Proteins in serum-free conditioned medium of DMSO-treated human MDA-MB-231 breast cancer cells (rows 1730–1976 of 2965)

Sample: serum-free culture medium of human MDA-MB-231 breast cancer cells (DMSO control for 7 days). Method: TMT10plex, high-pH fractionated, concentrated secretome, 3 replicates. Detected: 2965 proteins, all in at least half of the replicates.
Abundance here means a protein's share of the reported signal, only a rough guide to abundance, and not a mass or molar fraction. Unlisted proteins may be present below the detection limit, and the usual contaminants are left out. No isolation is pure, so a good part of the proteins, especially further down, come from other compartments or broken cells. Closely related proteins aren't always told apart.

- KPNA3 [O00505]; 0.012%, usual location: cytoplasm and nucleus
- CUL5 [Q93034]; 0.012%, usual location: nucleus
- UBR2 [Q8IWV8]; 0.012%, usual location: nucleus and chromosome
- DCTN4 [Q9UJW0]; 0.012%, usual location: cytoplasm and cytoskeleton
- DYNC1LI2 [O43237]; 0.012%, usual location: cytoplasm and cytoskeleton
- PHLDA2 [Q53GA4]; 0.012%, usual location: cytoplasm and membrane
- ACYP2 [P14621]; 0.012%
- VPS4A [Q9UN37]; 0.012%, usual location: late endosome membrane and midbody
- MCMBP [Q9BTE3]; 0.012%, usual location: nucleus
- VSTM2L [Q96N03]; 0.012%
- CWF19L1 [Q69YN2]; 0.012%
- SRRT [Q9BXP5]; 0.012%, usual location: nucleus and nucleoplasm
- DDX42 [Q86XP3]; 0.012%, usual location: cytoplasm and nucleus
- NRDC [O43847]; 0.012%, usual location: mitochondrion and cell projection
- ADO [Q96SZ5]; 0.012%
- TAX1BP1 [Q86VP1]; 0.012%, usual location: cytoplasm and mitochondrion
- MAVS [Q7Z434]; 0.012%, usual location: mitochondrion and peroxisome
- NECTIN1 [Q15223]; 0.012%, usual location: cell membrane and cell junction
- HMGA1 [P17096]; 0.012%, usual location: nucleus and chromosome
- NCBP1 [Q09161]; 0.012%, usual location: nucleus and cytoplasm
- STX7 [O15400]; 0.012%, usual location: early endosome membrane
- HOMER3 [Q9NSC5]; 0.012%, usual location: cytoplasm and postsynaptic density
- NUDT3 [O95989]; 0.012%, usual location: cytoplasm and nucleus
- NR2C2AP [Q86WQ0]; 0.012%, usual location: nucleus
- VAPB [O95292]; 0.012%, usual location: endoplasmic reticulum
- GSTT2B [P0CG30]; 0.012%, usual location: cytoplasm and cytosol
- SRA1 [Q9HD15]; 0.012%, usual location: nucleus and cytoplasm
- SNRNP70 [P08621]; 0.012%, usual location: nucleus and nucleoplasm
- TSPAN14 [Q8NG11]; 0.012%, usual location: cell membrane
- DIABLO [Q9NR28]; 0.012%, usual location: mitochondrion and cytoplasm
- OSMR [Q99650]; 0.012%, usual location: membrane
- FABP1 [P07148]; 0.012%, usual location: cytoplasm
- TNKS1BP1 [Q9C0C2]; 0.012%, usual location: nucleus and cytoplasm
- ELMO2 [Q96JJ3]; 0.012%, usual location: cytoplasm and cytosol
- PHLDA1 [Q8WV24]; 0.012%, usual location: cytoplasm and cytoplasmic vesicle
- ADGRL2 [O95490]; 0.011%, usual location: postsynaptic cell membrane
- PITHD1 [Q9GZP4]; 0.011%, usual location: cytoplasm
- DDX21 [Q9NR30]; 0.011%, usual location: nucleus and nucleolus
- LNPEP [Q9UIQ6]; 0.011%, usual location: cell membrane and secreted
- MASP1 [P48740]; 0.011%, usual location: secreted
- RAB6A [P20340]; 0.011%, usual location: Golgi and cytoplasmic vesicle
- TNPO3 [Q9Y5L0]; 0.011%, usual location: nucleus and cytoplasm
- RPS28 [P62857]; 0.011%, usual location: cytoplasm and cytosol
- GALNS [P34059]; 0.011%, usual location: lysosome
- IGSF8 [Q969P0]; 0.011%, usual location: cell membrane
- SUMF2 [Q8NBJ7]; 0.011%, usual location: endoplasmic reticulum
- ACAN [P16112]; 0.011%, usual location: secreted and extracellular space
- RPL35 [P42766]; 0.011%, usual location: cytoplasm
- CAV1 [Q03135]; 0.011%, usual location: Golgi and cell membrane
- TCERG1 [O14776]; 0.011%, usual location: nucleus
- ENSA [O43768]; 0.011%, usual location: cytoplasm
- NRBP1 [Q9UHY1]; 0.011%, usual location: cytoplasm and cell cortex
- UBE2S [Q16763]; 0.011%
- METTL13 [Q8N6R0]; 0.011%, usual location: cytoplasm and nucleus
- CETN2 [P41208]; 0.011%, usual location: cytoplasm and cytoskeleton
- RABIF [P47224]; 0.011%
- CD59 [P13987]; 0.011%, usual location: cell membrane and secreted
- BPNT2 [Q9NX62]; 0.011%, usual location: Golgi
- COX6B1 [P14854]; 0.011%, usual location: mitochondrion
- RAB10 [P61026]; 0.011%, usual location: cytoplasmic vesicle membrane and Golgi
- CAVIN1 [Q6NZI2]; 0.011%, usual location: membrane and caveola
- NUDT15 [Q9NV35]; 0.011%
- MILR1 [Q7Z6M3]; 0.011%, usual location: cell membrane
- SEC14L2 [O76054]; 0.011%, usual location: cytoplasm and nucleus
- GXYLT1 [Q4G148]; 0.011%, usual location: membrane
- WBP2 [Q969T9]; 0.011%, usual location: cytoplasm and nucleus
- ANG [P03950]; 0.011%, usual location: secreted and nucleus
- CXCL8 [P10145]; 0.011%, usual location: secreted
- ILKAP [Q9H0C8]; 0.011%, usual location: cytoplasm
- FUT8 [Q9BYC5]; 0.011%, usual location: Golgi
- RMDN1 [Q96DB5]; 0.011%, usual location: cytoplasm and cytoskeleton
- MINDY3 [Q9H8M7]; 0.011%, usual location: nucleus
- CHMP3 [Q9Y3E7]; 0.011%, usual location: cytoplasm and cytosol
- ROCK1 [Q13464]; 0.011%, usual location: cytoplasm and cytoskeleton
- ANTXR1 [Q9H6X2]; 0.011%, usual location: cell membrane and cell projection
- EEF1A2 [Q05639]; 0.011%, usual location: endoplasmic reticulum
- STK38 [Q15208]; 0.011%, usual location: nucleus and cytoplasm
- CDON [Q4KMG0]; 0.011%, usual location: cell membrane
- BHMT [Q93088]; 0.011%, usual location: cytoplasm and cytosol
- CD109 [Q6YHK3]; 0.011%, usual location: cell membrane
- B4GALT3 [O60512]; 0.011%, usual location: Golgi
- OLFML3 [Q9NRN5]; 0.011%, usual location: secreted
- CILP2 [Q8IUL8]; 0.011%, usual location: secreted and extracellular space
- HMOX2 [P30519]; 0.011%, usual location: microsome membrane and endoplasmic reticulum
- CIP2A [Q8TCG1]; 0.011%, usual location: cytoplasm and chromosome
- SIAE [Q9HAT2]; 0.011%, usual location: lysosome and cytoplasm
- MBNL1 [Q9NR56]; 0.011%, usual location: nucleus and cytoplasm
- TNS3 [Q68CZ2]; 0.011%, usual location: cell junction and focal adhesion
- IDUA [P35475]; 0.011%, usual location: lysosome
- TGOLN2 [O43493]; 0.011%, usual location: cell membrane and Golgi
- UBE2D1 [P51668]; 0.011%, usual location: cytoplasm
- MOCS2 [O96033]; 0.011%, usual location: cytoplasm and cytosol
- ABCF3 [Q9NUQ8]; 0.011%
- LRRC47 [Q8N1G4]; 0.011%
- TNPO2 [O14787]; 0.011%, usual location: cytoplasm and nucleus
- MAPK3 [P27361]; 0.011%, usual location: cytoplasm and nucleus
- WDR5 [P61964]; 0.011%, usual location: nucleus
- SAAL1 [Q96ER3]; 0.011%, usual location: nucleus
- GSDMD [P57764]; 0.011%, usual location: cytoplasm and cytosol
- LAMA4 [Q16363]; 0.011%, usual location: secreted and extracellular space
- PREPL [Q4J6C6]; 0.011%, usual location: cytoplasm and cytosol
- DRG2 [P55039]; 0.011%, usual location: nucleus and cytoplasm
- APBB1IP [Q7Z5R6]; 0.011%, usual location: cell membrane and cell projection
- RNF7 [Q9UBF6]; 0.011%, usual location: cytoplasm and nucleus
- HMGN4 [O00479]; 0.011%, usual location: nucleus
- COPS3 [Q9UNS2]; 0.011%, usual location: cytoplasm and nucleus
- BCLAF1 [Q9NYF8]; 0.011%, usual location: cytoplasm and nucleus
- GNG12 [Q9UBI6]; 0.011%, usual location: cell membrane
- CPN1 [P15169]; 0.011%, usual location: secreted and extracellular space
- USP24 [Q9UPU5]; 0.011%
- TTC38 [Q5R3I4]; 0.011%
- DDX17 [Q92841]; 0.011%, usual location: nucleus and nucleolus
- ITGA5 [P08648]; 0.011%, usual location: cell membrane and cell junction
- TRIAP1 [O43715]; 0.011%, usual location: mitochondrion
- CLEC11A [Q9Y240]; 0.011%, usual location: cytoplasm and secreted
- LRPAP1 [P30533]; 0.01%, usual location: rough endoplasmic reticulum lumen and endoplasmic reticulum
- ERI3 [O43414]; 0.01%
- IAH1 [Q2TAA2]; 0.01%
- ARPC5L [Q9BPX5]; 0.01%, usual location: cytoplasm and cytoskeleton
- SRP68 [Q9UHB9]; 0.01%, usual location: cytoplasm and nucleus
- OSTF1 [Q92882]; 0.01%, usual location: cytoplasm
- RAB5C [P51148]; 0.01%, usual location: cell membrane and early endosome membrane
- CRIP2 [P52943]; 0.01%
- RPL38 [P63173]; 0.01%, usual location: cytoplasm
- TXN2 [Q99757]; 0.01%, usual location: mitochondrion
- LYPLA1 [O75608]; 0.01%, usual location: cytoplasm and cell membrane
- NUDT9 [Q9BW91]; 0.01%, usual location: mitochondrion
- ARHGAP17 [Q68EM7]; 0.01%, usual location: membrane and cytoplasm
- PML [P29590]; 0.01%, usual location: nucleus and nucleoplasm
- SEMA4C [Q9C0C4]; 0.01%, usual location: postsynaptic density membrane and cytoplasmic vesicle
- MICB [Q29980]; 0.01%, usual location: cell membrane
- NOTCH3 [Q9UM47]; 0.01%, usual location: cell membrane and nucleus
- TRAPPC6B [Q86SZ2]; 0.01%, usual location: Golgi and endoplasmic reticulum
- CSTF2 [P33240]; 0.01%, usual location: nucleus
- HGH1 [Q9BTY7]; 0.01%
- PDCD6 [O75340]; 0.01%, usual location: endoplasmic reticulum and cytoplasmic vesicle
- TUBB1 [Q9H4B7]; 0.01%, usual location: cytoplasm and cytoskeleton
- SEC23IP [Q9Y6Y8]; 0.01%, usual location: cytoplasmic vesicle and copii-coated vesicle membrane
- BAX [Q07812]; 0.01%, usual location: mitochondrion and cytoplasm
- EIF4G3 [O43432]; 0.01%
- RPA2 [P15927]; 0.01%, usual location: nucleus and pml body
- F9 [P00740]; 0.01%, usual location: secreted
- SHMT1 [P34896]; 0.01%, usual location: cytoplasm
- TUBA1C [Q9BQE3]; 0.01%, usual location: cytoplasm and cytoskeleton
- VLDLR [P98155]; 0.01%, usual location: cell membrane and membrane
- CDA [P32320]; 0.01%
- PRKAA1 [Q13131]; 0.01%, usual location: cytoplasm and nucleus
- SPARCL1 [Q14515]; 0.01%, usual location: secreted and extracellular space
- PRPS2 [P11908]; 0.01%
- CSNK2B [P67870]; 0.01%, usual location: nucleus
- KPNA4 [O00629]; 0.01%, usual location: cytoplasm and nucleus
- HIBADH [P31937]; 0.01%, usual location: mitochondrion
- MFAP2 [P55001]; 0.01%, usual location: secreted and extracellular space
- H3-3A [P84243]; 0.01%, usual location: nucleus and chromosome
- EIF2B2 [P49770]; 0.01%, usual location: cytoplasm and cytosol
- CDK2 [P24941]; 0.01%, usual location: cytoplasm and cytoskeleton
- KPNA1 [P52294]; 0.01%, usual location: cytoplasm and nucleus
- TAGLN [Q01995]; 0.01%, usual location: cytoplasm
- RAMAC [Q9BTL3]; 0.01%, usual location: nucleus
- PLVAP [Q9BX97]; 0.01%, usual location: cell membrane and membrane
- HOOK3 [Q86VS8]; 0.01%, usual location: cytoplasm and cytoskeleton
- HSD17B4 [P51659]; 0.01%, usual location: peroxisome
- NEXN [Q0ZGT2]; 0.01%, usual location: cytoplasm and cytoskeleton
- KIAA0319L [Q8IZA0]; 0.01%, usual location: cytoplasmic granule membrane and Golgi
- ARSA [P15289]; 0.01%, usual location: endoplasmic reticulum and lysosome
- STRN3 [Q13033]; 0.01%, usual location: cytoplasm and membrane
- INF2 [Q27J81]; 0.01%, usual location: cytoplasm and perinuclear region
- AAMP [Q13685]; 0.0099%, usual location: cell membrane and cytoplasm
- TNXB [P22105]; 0.0099%, usual location: secreted and extracellular space
- EXOC8 [Q8IYI6]; 0.0099%, usual location: cytoplasm and perinuclear region
- ELP1 [O95163]; 0.0099%, usual location: cytoplasm and nucleus
- ECI1 [P42126]; 0.0099%, usual location: mitochondrion
- ABHD10 [Q9NUJ1]; 0.0099%, usual location: mitochondrion
- MCM7 [P33993]; 0.0099%, usual location: nucleus and chromosome
- HNMT [P50135]; 0.0099%, usual location: cytoplasm
- UFL1 [O94874]; 0.0099%, usual location: endoplasmic reticulum and cytoplasm
- KLC2 [Q9H0B6]; 0.0099%, usual location: cytoplasm and cytoskeleton
- SKIC8 [Q9GZS3]; 0.0098%, usual location: nucleus and cytoplasm
- IFI30 [P13284]; 0.0098%, usual location: secreted and lysosome
- PGM2L1 [Q6PCE3]; 0.0098%, usual location: cytoplasm and cytosol
- CCDC22 [O60826]; 0.0098%, usual location: endosome and cytoplasm
- FTO [Q9C0B1]; 0.0098%, usual location: nucleus and cytoplasm
- ISG15 [P05161]; 0.0098%, usual location: cytoplasm and secreted
- DCTD [P32321]; 0.0098%
- CPQ [Q9Y646]; 0.0098%, usual location: endoplasmic reticulum and Golgi
- DLG1 [Q12959]; 0.0098%, usual location: cell membrane and basolateral cell membrane
- TPST1 [O60507]; 0.0098%, usual location: Golgi
- LRBA [P50851]; 0.0098%, usual location: cell membrane and endoplasmic reticulum
- RANBP2 [P49792]; 0.0097%, usual location: nucleus and nuclear pore complex
- RPS27A [P62979]; 0.0097%, usual location: cytoplasm and nucleus
- RNF40 [O75150]; 0.0097%, usual location: nucleus
- RGN [Q15493]; 0.0097%, usual location: cytoplasm
- UBE2L6 [O14933]; 0.0097%
- PAAF1 [Q9BRP4]; 0.0097%
- RAB18 [Q9NP72]; 0.0096%, usual location: endoplasmic reticulum and Golgi
- VAC14 [Q08AM6]; 0.0096%, usual location: endosome membrane and microsome membrane
- ACBD3 [Q9H3P7]; 0.0096%, usual location: Golgi and mitochondrion
- MATN3 [O15232]; 0.0096%, usual location: secreted
- ANTXR2 [P58335]; 0.0096%, usual location: cell membrane and endoplasmic reticulum
- GTF2I [P78347]; 0.0096%, usual location: cytoplasm and nucleus
- YTHDF2 [Q9Y5A9]; 0.0096%, usual location: cytoplasm and cytosol
- LIPH [Q8WWY8]; 0.0096%, usual location: secreted and cell membrane
- NAGA [P17050]; 0.0096%, usual location: lysosome
- ASF1A [Q9Y294]; 0.0096%, usual location: nucleus and chromosome
- TRIP6 [Q15654]; 0.0096%, usual location: cytoplasm and cytoskeleton
- LTBP3 [Q9NS15]; 0.0095%, usual location: secreted and extracellular space
- ASDURF [L0R819]; 0.0095%, usual location: cytoplasm
- NRGN [Q92686]; 0.0095%
- MANBA [O00462]; 0.0095%, usual location: lysosome
- NHLRC3 [Q5JS37]; 0.0095%, usual location: secreted
- GATD3B [A0A0B4J2D5]; 0.0095%
- COL5A2 [P05997]; 0.0095%, usual location: secreted and extracellular space
- TRMT5 [Q32P41]; 0.0095%, usual location: mitochondrion and nucleus
- CHMP5 [Q9NZZ3]; 0.0094%, usual location: cytoplasm and cytosol
- COL2A1 [P02458]; 0.0094%, usual location: secreted and extracellular space
- MRPL12 [P52815]; 0.0094%, usual location: mitochondrion
- FAM3A [P98173]; 0.0094%, usual location: secreted
- EFNA1 [P20827]; 0.0094%, usual location: cell membrane and secreted
- PURB [Q96QR8]; 0.0094%, usual location: nucleus
- HYPK [Q9NX55]; 0.0094%, usual location: nucleus and cytoplasm
- SPINT1 [O43278]; 0.0094%, usual location: secreted and cytoplasm
- CREG1 [O75629]; 0.0094%, usual location: secreted
- RRAS2 [P62070]; 0.0094%, usual location: cell membrane and Golgi
- RGS10 [O43665]; 0.0094%, usual location: cytoplasm and cytosol
- PPP1CB [P62140]; 0.0094%, usual location: cytoplasm and nucleus
- GSDME [O60443]; 0.0093%, usual location: cell membrane and cytoplasm
- SNRPC [P09234]; 0.0093%, usual location: nucleus
- LSM2 [Q9Y333]; 0.0093%, usual location: nucleus
- CEMIP2 [Q9UHN6]; 0.0093%, usual location: cell membrane
- UCHL5 [Q9Y5K5]; 0.0093%, usual location: cytoplasm and nucleus
- TIMM9 [Q9Y5J7]; 0.0093%, usual location: mitochondrion
- PRPSAP1 [Q14558]; 0.0093%
- POMGNT1 [Q8WZA1]; 0.0093%, usual location: Golgi
- SLC44A2 [Q8IWA5]; 0.0093%, usual location: cell membrane and mitochondrion
- RPLP1 [P05386]; 0.0093%
- C1QTNF3 [Q9BXJ4]; 0.0093%, usual location: secreted
- SNX6 [Q9UNH7]; 0.0093%, usual location: early endosome and early endosome membrane
- DYNLRB1 [Q9NP97]; 0.0092%, usual location: cytoplasm and cytoskeleton
- ACADVL [P49748]; 0.0092%, usual location: mitochondrion
- CTPS1 [P17812]; 0.0092%, usual location: cytoplasm and cytosol
- DAP [P51397]; 0.0092%
- GLRX5 [Q86SX6]; 0.0091%, usual location: mitochondrion
- IFT25 [Q9Y547]; 0.0091%, usual location: cell projection and cilium
- HPSE [Q9Y251]; 0.0091%, usual location: lysosome and secreted
- TBL1XR1 [Q9BZK7]; 0.0091%, usual location: nucleus
- PKN2 [Q16513]; 0.0091%, usual location: cytoplasm and nucleus
- G3BP2 [Q9UN86]; 0.0091%, usual location: cytoplasm and stress granule